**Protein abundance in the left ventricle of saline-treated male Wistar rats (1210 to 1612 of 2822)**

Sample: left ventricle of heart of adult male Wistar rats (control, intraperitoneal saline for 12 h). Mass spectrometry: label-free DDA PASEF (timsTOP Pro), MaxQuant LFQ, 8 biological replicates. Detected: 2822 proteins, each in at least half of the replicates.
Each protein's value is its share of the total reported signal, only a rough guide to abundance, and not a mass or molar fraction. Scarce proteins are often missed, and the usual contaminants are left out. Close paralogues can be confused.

symbol	protein	abundance (ppm)	detected_in
Cd34	CD34 antigen isoform 2	67	8/8
Rtn3	Reticulon-3	67	8/8
Rpl15	Large ribosomal subunit protein eL15	67	8/8
Atad3a	ATPase family AAA domain-containing protein 3A	67	8/8
Psmd14		67	8/8
Cpq	Carboxypeptidase Q	67	8/8
Rtcb	RNA-splicing ligase RtcB homolog	67	8/8
Map1	T-kininogen 1	66	8/8
Ap2a1	AP-2 complex subunit alpha	66	8/8
Crk	Adapter molecule crk	66	8/8
Hmgb2	High mobility group protein B2	66	8/8
Ppp5c	Serine/threonine-protein phosphatase 5	66	8/8
Pea15	Astrocytic phosphoprotein PEA-15	66	8/8
Ndufaf4	NADH dehydrogenase [ubiquinone] 1 alpha subcomplex assembly factor 4	66	8/8
Cisd3	CDGSH iron sulfur domain 3	65	8/8
Bst2	Bone marrow stromal antigen 2	65	7/8
Ssbp1	Single-stranded DNA-binding protein, mitochondrial	65	8/8
Psmd12	26S proteasome non-ATPase regulatory subunit 12	65	8/8
Clpx	ATP-dependent clpX-like chaperone, mitochondrial	65	8/8
Rdx	Radixin	65	8/8
Cast	Calpastatin	65	8/8
Arpc5l	Actin-related protein 2/3 complex subunit 5-like protein	65	8/8
Por	NADPH--cytochrome P450 reductase	65	8/8
Sardh	Sarcosine dehydrogenase, mitochondrial	65	8/8
Ybx1	Y-box-binding protein 1	65	8/8
Itpa	Inosine triphosphate pyrophosphatase	65	8/8
Gstz1	Maleylacetoacetate isomerase	65	8/8
Sspn	Sarcospan	65	7/8
Tmed2	Transmembrane emp24 domain-containing protein 2	65	8/8
Xirp1	Xin actin-binding repeat containing 1	65	8/8
Cdc42bpb	Serine/threonine-protein kinase MRCK beta	65	6/8
S100a6	Protein S100-A6	64	8/8
Lrrfip2	Leucine-rich repeat flightless-interacting protein 2	64	8/8
Prep	Prolyl endopeptidase	64	8/8
Fbn1	Fibrillin-1	64	8/8
Plaa	Phospholipase A-2-activating protein	64	8/8
Psmd4		64	8/8
Ppp1r12a	Protein phosphatase 1 regulatory subunit 12A	64	8/8
Nudt2	Bis(5'-nucleosyl)-tetraphosphatase [asymmetrical]	64	8/8
Rtn1	Reticulon-1	64	8/8
Rap1a	Ras-related protein Rap-1A	63	8/8
Ckap4	Cytoskeleton-associated protein 4	63	8/8
Cisd2	CDGSH iron sulfur domain 2	63	8/8
Sec23a	Protein transport protein SEC23	63	8/8
Marcks	Myristoylated alanine-rich C-kinase substrate	63	8/8
Tpm3	Tropomyosin alpha-3 chain	63	8/8
Rps11	Small ribosomal subunit protein uS17	63	8/8
Ap2b1	AP-2 complex subunit beta	63	8/8
Npm1	Nucleophosmin	62	8/8
Adrm1	Proteasomal ubiquitin receptor ADRM1	62	8/8
Dysf	Dysferlin	62	8/8
Txnrd1	Thioredoxin reductase 1, cytoplasmic	62	8/8
Rab21	Ras-related protein Rab-21	62	8/8
Bcap31		62	8/8
Mcts1	Malignant T-cell-amplified sequence 1	62	8/8
Plpbp	Pyridoxal phosphate homeostasis protein	62	8/8
Ppid	Peptidyl-prolyl cis-trans isomerase D	62	8/8
Taco1	Translational activator of cytochrome c oxidase 1	62	8/8
Srsf1	Serine/arginine-rich splicing factor 1	62	8/8
Eif3f	Eukaryotic translation initiation factor 3 subunit F	62	8/8
Msi2	Musashi RNA-binding protein 2	62	8/8
Mapt	Microtubule-associated protein tau	61	8/8
Eif1	Eukaryotic translation initiation factor 1	61	8/8
Uchl3	Ubiquitin carboxyl-terminal hydrolase isozyme L3	61	8/8
Ube2k	Ubiquitin-conjugating enzyme E2K	61	8/8
Impa1	Inositol monophosphatase 1	61	8/8
Cbr4	3-oxoacyl-[acyl-carrier-protein] reductase	61	8/8
Nt5c3a	5-nucleotidase	61	8/8
Mix23	Protein MIX23	61	8/8
Oxa1l	OXA1L, mitochondrial inner membrane protein	61	8/8
Acacb	acetyl-CoA carboxylase	61	8/8
Sh3bgrl3	SH3 domain-binding glutamic acid-rich-like protein 3	61	8/8
Cndp2	Cytosolic non-specific dipeptidase	61	8/8
Pa2g4	Proliferation-associated protein 2G4	60	8/8
Cops8	COP9 signalosome complex subunit 8	60	8/8
Osbp	Oxysterol-binding protein	60	8/8
Arpc1b	Actin-related protein 2/3 complex subunit 1B	60	8/8
Copa	Coatomer subunit alpha	60	8/8
Limch1	LIM and calponin homology domains 1	60	8/8
Cmpk2	UMP-CMP kinase 2, mitochondrial	60	8/8
Npepl1	Aminopeptidase-like 1	60	8/8
Tecrl	Trans-2,3-enoyl-CoA reductase-like	60	8/8
Lamtor3	Ragulator complex protein LAMTOR3	60	8/8
Tmx2	Thioredoxin-related transmembrane protein 2	59	8/8
Pdlim7	PDZ and LIM domain protein 7	59	8/8
Cst3	Cystatin-C	59	8/8
Eif3l	Eukaryotic translation initiation factor 3 subunit L	59	8/8
Flnb	Filamin B	59	8/8
Usp14	Ubiquitin carboxyl-terminal hydrolase	59	8/8
Hars1	Histidine--tRNA ligase, cytoplasmic	59	8/8
Arhgdib		59	8/8
Cuta	Protein CutA	59	4/8
Ndufaf3	NADH dehydrogenase [ubiquinone] 1 alpha subcomplex assembly factor 3	59	8/8
Upp1	Uridine phosphorylase	59	8/8
Caprin1	Caprin-1	59	8/8
Tfrc	Transferrin receptor protein 1	59	8/8
Ppm1a	Protein phosphatase 1A	58	8/8
Agt	Angiotensinogen	58	8/8
Plbd1	Phospholipase B-like 1	58	8/8
Gng5	Guanine nucleotide-binding protein G(I)/G(S)/G(O) subunit gamma-5	58	7/8
A0A0G2JSV6		58	8/8
Pcyox1	Prenylcysteine oxidase 1	58	8/8
Dpysl3	Dihydropyrimidinase-related protein 3	58	8/8
Stat1	Signal transducer and activator of transcription	58	8/8
Asah1	Acid ceramidase	58	8/8
Dcps	m7GpppX diphosphatase	58	8/8
Itga7	Integrin alpha-7	58	8/8
Blvra	Biliverdin reductase A	58	8/8
Tom1	Target of myb1 homolog (Chicken)	58	8/8
Cops4	COP9 signalosome complex subunit 4	57	8/8
Rala	Ras-related protein Ral-A	57	8/8
Flot1	Flotillin-1	57	6/8
Bgn	Biglycan	57	8/8
Uap1	UDP-N-acetylglucosamine pyrophosphorylase 1	57	8/8
Ntpcr	Nucleoside-triphosphatase, cancer-related	57	8/8
Oxsm	3-oxoacyl-[acyl-carrier-protein] synthase, mitochondrial	57	8/8
Nmnat3	Nicotinamide-nucleotide adenylyltransferase	57	8/8
Fxr1	RNA-binding protein FXR1	57	8/8
Ces1c	Carboxylesterase 1C	57	8/8
Gsk3b	Glycogen synthase kinase-3 beta	57	8/8
Rpl37a	Large ribosomal subunit protein eL43	57	8/8
Cox15	Cytochrome c oxidase assembly homolog COX15	57	8/8
A0A0G2K3P4		57	7/8
Bicd2	Bicaudal D homolog 2 (Drosophila), isoform CRA_a	57	8/8
Adhfe1	Hydroxyacid-oxoacid transhydrogenase, mitochondrial	56	8/8
Ppp1r14c	Protein phosphatase 1 regulatory subunit 14C	56	8/8
Eif3c	Eukaryotic translation initiation factor 3 subunit C	56	8/8
Asph	Aspartyl/asparaginyl beta-hydroxylase	56	8/8
Eif3m	Eukaryotic translation initiation factor 3 subunit M	56	8/8
Ciapin1	Anamorsin	56	8/8
Itih3	Inter-alpha-trypsin inhibitor heavy chain H3	56	8/8
Isca2	Iron-sulfur cluster assembly 2	56	8/8
Retsat	All-trans-retinol 13,14-reductase	56	8/8
Arl8a	ADP-ribosylation factor like GTPase 8A	56	8/8
Htra2	Serine protease HTRA2, mitochondrial	56	8/8
Stat3	Signal transducer and activator of transcription 3	56	8/8
Cmya5	Cardiomyopathy-associated protein 5	56	8/8
Vps26a	Vacuolar protein sorting-associated protein 26A	55	8/8
Pitpna	Phosphatidylinositol transfer protein alpha isoform	55	8/8
Mrps9		55	8/8
Mapk1	Mitogen-activated protein kinase 1	55	8/8
Abcb8	Mitochondrial potassium channel ATP-binding subunit	55	8/8
Afg1l	AFG1-like ATPase	55	8/8
Ccdc51	Mitochondrial potassium channel	55	8/8
Timm21	Mitochondrial import inner membrane translocase subunit Tim21	55	8/8
Pdf	Peptide deformylase	55	8/8
Atp6v1a	V-type proton ATPase catalytic subunit A	55	8/8
Dguok	Deoxyguanosine kinase	55	8/8
A0A0G2K2W5		55	6/8
Igh-1a	Ig gamma-2B chain C region	55	8/8
Cse1l	Exportin-2	55	8/8
Clasp1	Cytoplasmic linker associated protein 1	55	8/8
Tppp	Tubulin polymerization-promoting protein	55	7/8
Mapre2	Microtubule-associated protein RP/EB family member 2	55	8/8
Ctbp1	C-terminal-binding protein 1	54	8/8
Dap3	Small ribosomal subunit protein mS29	54	8/8
Copb2	Coatomer subunit beta'	54	8/8
B2m	Beta-2-microglobulin	54	8/8
Zyx	Zyxin	54	8/8
Mrps22	Mitochondrial ribosomal protein S22	54	8/8
Parva	Alpha-parvin	54	8/8
Dad1	Dolichyl-diphosphooligosaccharide--protein glycosyltransferase subunit DAD1	54	8/8
Csnk2a1	Casein kinase II subunit alpha	54	8/8
Ndufaf2	NADH:ubiquinone oxidoreductase complex assembly factor 2	54	8/8
Isoc1	Isochorismatase domain-containing protein 1	54	8/8
Sh3bgrl	SH3 domain-binding glutamic acid-rich-like protein	54	8/8
Mat2a	S-adenosylmethionine synthase isoform type-2	54	8/8
Nherf2	Na(+)/H(+) exchange regulatory cofactor NHE-RF2	53	8/8
Napa	Alpha-soluble NSF attachment protein	53	8/8
Mgll	Monoglyceride lipase	53	8/8
Ptpn11	Tyrosine-protein phosphatase non-receptor type 11	53	8/8
Hnrnpul2	Heterogeneous nuclear ribonucleoprotein U-like 2	53	8/8
Rars1	Arginine--tRNA ligase, cytoplasmic	53	8/8
Elavl1	ELAV-like protein 1	53	8/8
Klhl31	Kelch-like protein 31	53	8/8
Apeh	Acylamino-acid-releasing enzyme	53	8/8
Ap2m1	AP-2 complex subunit mu	53	8/8
Hagh	Hydroxyacylglutathione hydrolase, mitochondrial	53	8/8
Ank2	Ankyrin 2	53	8/8
Ipo7	Importin 7	53	8/8
Lmod2	Leiomodin-2	53	8/8
Sec22b	Vesicle-trafficking protein SEC22b	53	8/8
Pc	Pyruvate carboxylase, mitochondrial	52	8/8
Lta4h	Leukotriene A-4 hydrolase	52	8/8
Col4a1	Collagen type IV alpha 1 chain	52	8/8
Atp6v1e1	V-type proton ATPase subunit E 1	52	8/8
Copg1	Coatomer subunit gamma-1	52	8/8
Map2k2	Dual specificity mitogen-activated protein kinase kinase 2	52	8/8
Flot2	Flotillin-2	52	8/8
Sar1a	small monomeric GTPase	52	6/8
Vat1	Synaptic vesicle membrane protein VAT-1 homolog	52	8/8
Bckdk	Branched-chain alpha-ketoacid dehydrogenase kinase	52	8/8
Tollip	Toll-interacting protein	52	8/8
Tpp1	Tripeptidyl-peptidase 1	52	8/8
Clic5	Chloride intracellular channel protein 5	52	8/8
Ptcd3	Small ribosomal subunit protein mS39	52	8/8
Ap2s1	AP-2 complex subunit sigma	52	8/8
Atp5if1	ATPase inhibitor, mitochondrial	52	8/8
Eif3b	Eukaryotic translation initiation factor 3 subunit B	52	8/8
Kpna2	Importin subunit alpha	51	8/8
Csde1	Cold shock domain-containing protein E1	51	8/8
Snx5	Sorting nexin-5	51	8/8
Sdcbp	Syntenin-1	51	6/8
Pcyt2	Ethanolamine-phosphate cytidylyltransferase	51	8/8
Fech	Ferrochelatase	51	8/8
Uqcc2	Ubiquinol-cytochrome-c reductase complex assembly factor 2	51	8/8
Lpcat3	Lysophospholipid acyltransferase 5	51	8/8
Ppm1b	Protein phosphatase 1B	51	8/8
Dync1i2	Cytoplasmic dynein 1 intermediate chain 2	51	8/8
Lsm2	LSM2 homolog, U6 small nuclear RNA and mRNA degradation associated	51	6/8
Khdrbs1	KH domain-containing, RNA-binding, signal transduction-associated protein 1	51	8/8
Rab18	Ras-related protein Rab-18	51	8/8
Ttc38	Tetratricopeptide repeat protein 38	51	8/8
Ctsl	Procathepsin L	51	8/8
Hbs1l	HBS1-like protein	51	8/8
Mrpl44		50	8/8
Micos10	MICOS complex subunit Mic10	50	8/8
Nenf	Neudesin	50	8/8
Fkbp2	Peptidyl-prolyl cis-trans isomerase	50	7/8
Tbc1d4	TBC1 domain family member 4	50	8/8
H1-0	Histone H1.0	50	8/8
Ufm1	Ubiquitin-fold modifier 1	50	8/8
Prodh	Proline dehydrogenase	50	8/8
Pacsin3	Protein kinase C and casein kinase substrate in neurons 3	50	8/8
Gsta3/Gsta5/Gsta2/…	Glutathione S-transferase alpha-3	50	8/8
Eif4g1	Eukaryotic translation initiation factor 4 gamma 1	50	8/8
Gstm4	Glutathione S-transferase Mu 4	50	8/8
Ranbp1	RAN binding protein 1	50	8/8
Atox1	Copper transport protein ATOX1	50	8/8
Kank2	KN motif and ankyrin repeat domain-containing protein 2	50	8/8
Safb	Scaffold attachment factor B1	50	8/8
Ezr	Ezrin	50	8/8
Diablo	Diablo IAP-binding mitochondrial protein	50	8/8
Lgalsl	Galectin	50	8/8
Dbnl	Drebrin-like protein	50	8/8
Nploc4	Nuclear protein localization protein 4 homolog	50	8/8
Snrpn/Snrpb	Small nuclear ribonucleoprotein-associated protein N	50	8/8
Ddost	Dolichyl-diphosphooligosaccharide--protein glycosyltransferase 48 kDa subunit	49	8/8
Kars1	Lysine--tRNA ligase	49	8/8
B0BNC9	Quinone oxidoreductase-like protein 2	49	8/8
Dnajb4	DnaJ heat shock protein family (Hsp40) member B4	49	8/8
Prmt1	Protein arginine N-methyltransferase 1	49	8/8
Ddx6	Probable ATP-dependent RNA helicase DDX6	49	8/8
Abhd14b	Putative protein-lysine deacylase ABHD14B	49	8/8
Ctsa		49	8/8
Ssr4	Translocon-associated protein subunit delta	49	8/8
Hook3		49	6/8
Serhl2	Serine hydrolase-like 2	49	8/8
Armt1	Damage-control phosphatase ARMT1	49	8/8
Rrad	GTP-binding protein	49	8/8
Cp	Ceruloplasmin	49	8/8
Rock1	Rho-associated protein kinase 1	49	8/8
Aldh1a1	Aldehyde dehydrogenase 1A1	49	8/8
Ilf2	Interleukin enhancer-binding factor 2	49	8/8
U2af2	Splicing factor U2AF subunit	49	8/8
Mrpl37	Large ribosomal subunit protein mL37	49	8/8
Hsph1	Heat shock protein 105 kDa	49	8/8
Gcn1	Stalled ribosome sensor GCN1	49	8/8
Copz1	Coatomer subunit zeta	48	8/8
Chchd4	Mitochondrial intermembrane space import and assembly protein 40	48	8/8
Slc12a7	Solute carrier family 12 member 7	48	8/8
Dnm2	Dynamin-2	48	8/8
Tmed7	Transmembrane emp24 domain-containing protein 7	48	8/8
Hyi	Hydroxypyruvate isomerase	48	8/8
Rbmxrtl/Rbmxl1/Rbmx	RNA-binding motif protein, X chromosome retrogene-like	48	8/8
Lnpep	Leucyl-cystinyl aminopeptidase	48	8/8
Ces1d	Carboxylesterase 1D	48	8/8
Lrrc59	Leucine-rich repeat-containing protein 59	48	8/8
Hnrnpdl	Heterogeneous nuclear ribonucleoprotein D-like	48	8/8
Erp44		48	8/8
Rtraf	RNA transcription, translation and transport factor protein	48	8/8
Rangap1	RAN GTPase activating protein 1	48	6/8
Cnpy2	Canopy FGF signaling regulator 2	48	8/8
Wipi1	WD repeat domain phosphoinositide-interacting protein 1	48	8/8
Snd1	Staphylococcal nuclease domain-containing protein 1	48	8/8
Fbxo6	F-box only protein 6	48	8/8
Mrpl16	Large ribosomal subunit protein uL16m	48	8/8
Pef1	Peflin	48	8/8
Dpp3	Dipeptidyl peptidase 3	48	8/8
Tmem70	Transmembrane protein 70	48	8/8
Glg1	Golgi apparatus protein 1	48	8/8
Cops6	COP9 signalosome complex subunit 6	48	8/8
Rpl7a	Large ribosomal subunit protein eL8	48	8/8
Cops7a	COP9 signalosome subunit 7A	48	8/8
Eif2s3	Eukaryotic translation initiation factor 2 subunit 3, X-linked	47	8/8
Nol3	Nucleolar protein 3	47	8/8
Psmb7	Proteasome subunit beta type-7	47	8/8
Cfh	Complement factor H	47	8/8
Mob1a	MOB kinase activator 1A	47	8/8
Psmd5	26S proteasome non-ATPase regulatory subunit 5	47	8/8
Nedd4	E3 ubiquitin-protein ligase NEDD4	47	8/8
Rbpms	RNA-binding protein with multiple splicing	47	8/8
Snrpd2	Small nuclear ribonucleoprotein Sm D2	47	8/8
Prps1	Ribose-phosphate pyrophosphokinase 1	47	8/8
Coasy	Bifunctional coenzyme A synthase	47	8/8
Sirt3	NAD-dependent protein deacetylase	47	8/8
Eif3e	Eukaryotic translation initiation factor 3 subunit E	47	8/8
Hrg	Histidine-rich glycoprotein	47	8/8
Eif3a	Eukaryotic translation initiation factor 3 subunit A	47	8/8
LOC501282		47	8/8
Gtpbp3	5-taurinomethyluridine-[tRNA] synthase subunit GTPB3, mitochondrial	47	8/8
Foxred1	FAD-dependent oxidoreductase domain-containing protein 1	47	8/8
Inhca	Inhibitor of carbonic anhydrase	47	8/8
Ddx1	ATP-dependent RNA helicase DDX1	47	8/8
Man2c1	Alpha-mannosidase 2C1	46	8/8
Cryz	Quinone oxidoreductase	46	8/8
F2	Prothrombin	46	8/8
Armc1	Armadillo repeat-containing protein 1	46	8/8
Lmo7	LIM domain 7	46	8/8
Dcakd	Dephospho-CoA kinase domain-containing protein	46	8/8
Agk	Acylglycerol kinase, mitochondrial	46	8/8
Kpna4	Importin subunit alpha	46	8/8
Pithd1		46	8/8
Gstm1	Glutathione S-transferase Mu 1	46	8/8
Cars2	Probable cysteine--tRNA ligase, mitochondrial	46	8/8
Sdr39u1	Short chain dehydrogenase/reductase family 39U, member 1	46	8/8
Mrpl46	Large ribosomal subunit protein mL46	46	8/8
Cyrib	Fam49b protein	46	8/8
Ptbp1	Polypyrimidine tract-binding protein 1	46	8/8
Bcs1l		46	8/8
Dync1li1	Cytoplasmic dynein 1 light intermediate chain 1	46	8/8
C2		46	8/8
Mrps27	Small ribosomal subunit protein mS27	46	8/8
Erc1	ELKS/Rab6-interacting/CAST family member 1	45	8/8
Mtfr1l	Mitochondrial fission regulator 1-like	45	8/8
Trim55	Tripartite motif-containing protein 55	45	8/8
Akt1	RAC-alpha serine/threonine-protein kinase	45	8/8
Lactb2	Endoribonuclease LACTB2	45	8/8
Cd9	CD9 antigen	45	8/8
As3mt	Arsenite methyltransferase	45	8/8
Sun1	Unc-84 homolog A (C. elegans)	45	8/8
Gmps	GMP synthase [glutamine-hydrolyzing]	45	8/8
Nap1l1	Nucleosome assembly protein 1-like 1	45	8/8
Nans	N-acetylneuraminate-9-phosphate synthase	45	8/8
Csnk2b	Casein kinase II subunit beta	45	8/8
Nudc	Nuclear migration protein nudC	45	8/8
Thbs1	Thrombospondin-1	45	8/8
Mmab	Metabolism of cobalamin associated B	45	8/8
Picalm	Phosphatidylinositol-binding clathrin assembly protein	45	8/8
Pgrmc2	Membrane-associated progesterone receptor component 2	44	8/8
Rnf114	E3 ubiquitin-protein ligase RNF114	44	8/8
Tnni3k	Serine/threonine-protein kinase TNNI3K	44	8/8
Erlin2	Erlin-2	44	8/8
Them4	Acyl-coenzyme A thioesterase THEM4	44	8/8
Txndc5	Thioredoxin domain-containing protein 5	44	8/8
Aarsd1	Alanyl-tRNA editing protein Aarsd1	44	8/8
Ctsc	Dipeptidyl peptidase 1	44	8/8
Msra	Mitochondrial peptide methionine sulfoxide reductase	44	8/8
Rpl28	Large ribosomal subunit protein eL28	44	7/8
Mrpl22	Large ribosomal subunit protein uL22m	44	8/8
Aimp1	Aminoacyl tRNA synthetase complex-interacting multifunctional protein 1	44	8/8
Fkbp4	Peptidyl-prolyl cis-trans isomerase FKBP4	44	8/8
Cops3	COP9 signalosome complex subunit 3	44	8/8
Dnajb6	DnaJ homolog subfamily B member 6	44	8/8
Obsl1	Obscurin-like protein 1	44	8/8
Metap2	Methionine aminopeptidase 2	44	8/8
Vps25	Vacuolar protein-sorting-associated protein 25	44	8/8
Nt5c2	Cytosolic purine 5'-nucleotidase	44	8/8
Eif3d	Eukaryotic translation initiation factor 3 subunit D	44	8/8
Bdh2	Dehydrogenase/reductase SDR family member 6	44	8/8
Snrpf	Small nuclear ribonucleoprotein F	44	8/8
Fmc1	Protein FMC1 homolog	44	8/8
Copb1	Coatomer subunit beta	43	8/8
Dynlrb1	Dynein light chain roadblock-type 1	43	8/8
Get3	ATPase Get3	43	8/8
Stoml2	Stomatin-like protein 2, mitochondrial	43	8/8
Tmt1a	Thiol methyltransferase 1A	43	8/8
Cald1	Non-muscle caldesmon	43	8/8
Pgm2	Phosphoglucomutase 2	43	8/8
Tnpo1	Transportin-1	43	8/8
Ero1a	ERO1-like protein alpha	43	8/8
Lman2	Lman2 protein	43	8/8
Cr1l	Complement component receptor 1-like protein	43	7/8
Atxn2	Ataxin 2	43	8/8
Rpl26	Large ribosomal subunit protein uL24	43	7/8
Trak1	Trafficking kinesin protein 1	43	8/8
Smyd2	N-lysine methyltransferase SMYD2	43	8/8
Pdcd6ip	Programmed cell death 6-interacting protein	43	8/8
Myzap	Myocardial zonula adherens protein	43	8/8
Add1	Alpha-adducin	43	8/8
Fubp1	Far upstream element-binding protein 1	43	8/8
Lpp	Lipoma-preferred partner homolog	43	8/8
Aimp2	Aminoacyl tRNA synthase complex-interacting multifunctional protein 2	43	8/8
Lsm3	U6 snRNA-associated Sm-like protein LSm3	42	7/8
Echdc3	Enoyl-CoA hydratase domain-containing protein 3, mitochondrial	42	8/8
Carm1	Translocase of inner mitochondrial membrane 29	42	8/8
Tubb6		42	7/8
Rpl36a	Large ribosomal subunit protein eL42	42	8/8
Hnrnpa0	Heterogeneous nuclear ribonucleoprotein A0	42	8/8
Txndc12	Thioredoxin domain-containing protein 12	42	8/8
Cryl1	Lambda-crystallin homolog	42	8/8
Gnpda1	Glucosamine-6-phosphate isomerase	42	8/8
Arpc1a	Actin-related protein 2/3 complex subunit 1A	42	8/8
Sorbs3		42	8/8
Rpn2	Dolichyl-diphosphooligosaccharide--protein glycosyltransferase subunit 2	42	8/8
P20762	Ig gamma-2C chain C region	42	8/8
Nudt3	Diphosphoinositol polyphosphate phosphohydrolase 1	42	8/8
Cpped1	Serine/threonine-protein phosphatase CPPED1	42	8/8
Cfi	Complement factor I	42	8/8
Ptrh2		42	8/8
Iba57	Iron-sulfur cluster assembly factor IBA57, mitochondrial	42	8/8
Scrn3	Secernin 3	42	8/8
Ppp1r7	Protein phosphatase 1 regulatory subunit 7	42	8/8